Title: CrebB (Cyclic AMP response element-binding protein B) in Drosophila melanogaster

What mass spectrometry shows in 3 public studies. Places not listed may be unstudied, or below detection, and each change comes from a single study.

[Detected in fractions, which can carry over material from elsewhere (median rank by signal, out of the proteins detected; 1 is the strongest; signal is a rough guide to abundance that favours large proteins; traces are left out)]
- L2-4 cells, final pellet; rank 860 of 3300 (1 study)

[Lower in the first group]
- P. entomophila infection (6 h) vs uninfected [dissected guts of adult male Drosophila melanogaster]: 1.6-fold (n=5)
- P. entomophila infection (16 h) vs uninfected [dissected guts of adult female Drosophila melanogaster]: 2.9-fold (n=5)

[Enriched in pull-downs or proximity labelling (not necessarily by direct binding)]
- double-stranded ISD vs single-stranded ISD DNA [nucleic acid affinity pull-downs from lysates of Drosophila melanogaster S2 cells]: 11-fold (n=3)